Lipids detected in wild-type mouse liver by positive-mode LC-MS/MS [1-318 of 637]

This list covers livers of young adult male wild-type C57BL/6J mice analysed by reversed-phase LC-MS/MS in positive ion mode, with annotation in MS-DIAL. Positive mode captures phosphatidylcholines, triacylglycerols, diacylglycerols, cholesteryl esters and acylcarnitines well. The animals were controls for a Fads2 (delta-6 desaturase) knockout.

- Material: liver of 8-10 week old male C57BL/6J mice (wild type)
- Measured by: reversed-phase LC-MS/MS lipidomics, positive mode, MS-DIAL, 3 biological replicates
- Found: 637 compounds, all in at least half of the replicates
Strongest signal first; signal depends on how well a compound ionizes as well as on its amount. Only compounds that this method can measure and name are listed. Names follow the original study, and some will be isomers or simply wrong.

- PC 16:0_18:2
- PC 16:0_22:6
- PC 16:0_18:1
- PC 18:0_18:2
- TG 16:0_18:1_18:2
- PC 16:0_20:4
- TG 16:0_18:2_18:2
- PC 18:1_18:2
- TG 16:0_18:1_18:1
- TG 16:0_18:2_22:6
- PC 18:0_20:4
- PE 18:0_20:4
- PC 18:0_22:6
- PE 16:0_22:6
- TG 16:0_18:1_22:6
- LPC 16:0
- TG 18:1_18:1_18:2
- PC 18:2_18:2
- TG 18:1_18:2_18:2
- PC 16:0_20:5
- PC 16:0_22:5
- TG 18:1_18:1_18:1
- PC 16:1_18:2
- PI 38:4
- PC 18:1_22:6
- PC 16:0_16:0
- TG 18:1_18:2_22:6
- TG 18:1_18:2_18:3
- PE 18:0_22:6
- TG 16:0_16:1_18:1
- LPC 18:0
- PC 18:2_22:6
- TG 16:1_18:2_18:2
- TG 18:2_18:2_22:6
- SM 18:1;O2/24:0
- PE 16:0_20:4
- PE 18:1_22:6
- PE 18:1_20:4
- PC 18:0_20:3
- PC 36:1
- TG 16:0_18:2_20:5
- TG 16:0_16:1_18:2
- PC 18:1_20:5
- TG 18:1_20:1_18:2
- TG 16:0_18:2_22:5
- TG 16:0_16:0_18:1
- TG 16:1_18:2_22:6
- TG 18:1_18:1_22:6
- PE 16:0_18:2
- TG 16:0_18:1_22:5
- PE 18:1_18:2
- PC 16:0_16:1
- PE 18:0_20:5
- PE 18:0_18:2
- TG 16:0_18:1_20:1
- PC 18:0_20:5
- CE 18:1
- TG 16:0_18:0_18:3
- TG 16:0_18:1_18:3
- PC 18:0_18:1
- TG 18:1_18:2_20:2
- SM 18:1;O2/16:0
- CE 18:2
- PC 18:2_18:3
- PC 16:1_22:6
- PC 18:1_20:3
- SM 18:1;O2/24:1
- LPC 18:2
- PC 16:0_18:3
- PS 18:0_22:6
- TG 16:1_18:2_20:5
- TG 18:2_22:6_22:6
- PC 17:0_18:2
- PI 38:5
- TG 16:0_18:0_20:4
- TG 16:1_18:2_18:3
- PE 16:0_20:5
- PC 20:1_18:2
- PI 36:4
- TG 16:0_18:2_20:3
- DG 16:0_18:2
- SM 18:1;O2/22:0
- PC 34:1
- PE 18:1_20:5
- TG 14:0_18:2_18:2
- TG 18:2_18:3_22:6
- PI 38:3
- PC 40:6
- TG 16:0_18:0_18:1
- PC 15:0_18:2
- LPC 18:1
- PC 18:0_22:5
- TG 17:1_18:1_18:2
- TG 18:1_18:2_22:5
- Cer 18:1;O2/24:1
- PC 35:1
- TG 16:0_18:1_20:5
- TG 18:1_20:5_22:6
- TG 17:0_18:1_18:2
- PC 38:6
- TG 18:1_18:3_22:6
- Cer 18:1;O2/24:0
- CL 36:4_36:4
- SM 42:1;O2
- TG 16:0_18:0_20:3
- PC 34:3
- PC 14:0_18:2
- TG 16:0_18:1_18:4
- PC 20:4_22:6
- PS 16:0_22:6
- TG 18:1_18:1_20:1
- PC 36:4
- TG 15:0_18:1_18:2
- SM 18:1;O2/23:0
- TG 18:1_22:6_22:6
- DG 18:1_18:2
- PS 18:0_20:4
- TG 18:2_22:5_22:6
- PC 17:0_22:6
- TG 18:2_20:5_22:6
- PC 36:2
- PC 15:0_18:1
- DG 16:0_18:1
- PC 17:1_18:2
- PI 36:3
- PC 40:7
- TG 16:0_18:2_24:5
- DG 18:2_18:2
- PI 34:2
- PC O-39:2
- TG 16:0_17:1_18:1
- PE 16:1_22:6
- PE 18:2_18:2
- TG 18:2_20:3_22:6
- LPE 18:0
- PE 18:0_20:3
- LPC 20:4
- PI 40:6
- PE 36:1
- VAE 16:0
- PC 18:1_22:5
- CL 36:3_36:4
- LPE 16:0
- PE 16:0_18:1
- PC 15:0_22:6
- PE 18:2_22:6
- CE 20:4
- PC 20:0_18:2
- Cer 18:1;O2/22:0
- LPC 22:6
- PC 19:0_18:2
- PC 38:3
- CE 16:1
- TG 16:0_18:1_19:1
- PE 40:5
- TG 18:0_18:2_22:6
- TG 16:1_18:2_20:4
- Cer 18:1;O2/23:0
- BMP 22:6_22:6
- PE P-16:0/22:5
- DG 16:0_22:6
- PC 32:0
- PC 38:4
- PG 16:0_18:1
- TG 14:0_16:0_18:2
- PC 36:5
- SM 42:2;O2
- TG 18:1_22:1_18:2
- PE P-16:0/20:4
- TG 15:0_18:2_18:2
- PE P-16:0/22:6
- TG 18:0_20:1_18:2
- PC 38:2
- CE 22:6
- PC 16:0_18:0
- TG 18:1_18:2_24:6
- PI 36:2
- TG 17:0_18:1_22:6
- TG 17:1_18:1_22:6
- PC 40:8
- PI 38:6
- TG 17:0_18:2_20:5
- TG 16:0_18:1_24:5
- TG 16:2_18:2_22:6
- PC 34:4
- PC 42:7
- TG 16:0_14:1_18:2
- PE 38:4
- PE 37:4
- TG 18:0_18:2_22:4
- TG 18:1_20:3_22:6
- TG 16:0_16:1_18:3
- TG 14:0_16:0_18:0
- TG 14:0_16:0_18:1
- PS 18:0_20:5
- PC 37:1
- SM 40:1;O2
- PE 40:6
- LPE 18:1
- SM 42:3;O2
- TG 16:0_18:1_22:1
- SM 41:1;O2
- PE 39:6
- PC 38:1
- PE 39:4
- PC 37:5
- PC 32:1
- TG 15:0_18:2_22:6
- TG 18:1_20:1_22:6
- TG 19:1_18:2_22:6
- TG 17:1_18:2_18:2
- TG 14:0_18:2_18:3
- PS 36:4
- PC 33:1
- HexCer 18:1;O2/24:0
- PC 39:7
- PC 38:5
- PC O-32:0
- TG 17:0_18:1_20:5
- CE 18:3
- PC O-34:1
- PC 41:6
- SM 41:2;O3
- PC 30:0
- TG 16:1_18:2_18:4
- PE 38:3
- DG 18:2_22:6
- TG 16:0_20:0_18:1
- PG 16:0_18:2
- TG 18:1_20:1_22:5
- SM 41:2;O2
- DG 18:0_20:4
- SM 43:1;O2
- DG 18:0_18:2
- DG 18:1_18:1
- TG 18:2_18:2_24:5
- PC 16:1_20:5
- TG 15:0_18:2_20:5
- DG 18:1_22:6
- PI 37:4
- PE 18:0_18:1
- PC 20:4_20:5
- CL 36:4_38:5
- PI 40:5
- PC O-40:9
- TG 20:1_18:2_20:2
- PS 40:5
- CE 20:5
- CE 16:0
- SM 38:1;O2
- TG 17:1_18:2_22:6
- CL 36:2_36:4
- PC O-38:7
- TG 18:1_19:1_18:2
- PE 16:1_18:2
- LPE 22:6
- PE 40:4
- PC 44:12
- PC 42:8
- TG 18:1_18:2_24:5
- CL 36:3_36:3
- PE P-18:0/22:6
- PC 19:1_18:2
- DG 16:0_20:4
- TG 18:0_18:1_20:1
- LPE 20:4
- PC 38:7
- PE P-18:0/20:4
- PC 33:0
- LPC 17:0
- PC 37:3
- TG 18:2_18:4_22:6
- SM 18:1;O2/22:1
- CoQ9
- VAE 18:0
- PE 40:7
- Cholesterol
- PE 42:8
- CE 20:3
- PE P-18:1/22:6
- CAR 16:0
- PS 18:0_18:2
- PE 17:0_18:2
- TG O-18:1_16:0_16:0
- CL 34:3_36:4
- LPC 16:1
- TG 17:1_18:1_20:1
- TG 12:0_16:0_18:2
- SM 40:2;O2
- PC 20:0_22:6
- PI 36:5
- SM 34:0;O2
- TG 18:1_19:1_22:6
- CAR 18:1
- LPC 20:3
- DG 18:0_18:1
- PE 42:7
- PC O-40:7
- CAR 18:0
- SM 34:1;O2
- PE 37:6
- NAE 16:1
- TG 16:0_17:0_18:1
- PC 31:0
- TG 18:1_19:1_18:3
- PC 20:5_20:5
- DG O-19:2/23:0
- PE 36:5
- Cer 18:1;O2/26:3
- PC 39:4
- SM 33:1;O2
- PS 18:1_22:6
- LPC 20:0
- CE 18:0
- TG 16:0_24:5_22:6
- PI 39:4
- DG 16:1_18:2
- BMP 18:2_22:6

Phosphatidylcholines such as PC 16:0_18:2 and PC 16:0_22:6 lead, followed by many triacylglycerols with palmitate, oleate and linoleate chains, as expected for liver. Retinyl esters (VAE 16:0 and others) are detected, consistent with hepatic vitamin A storage.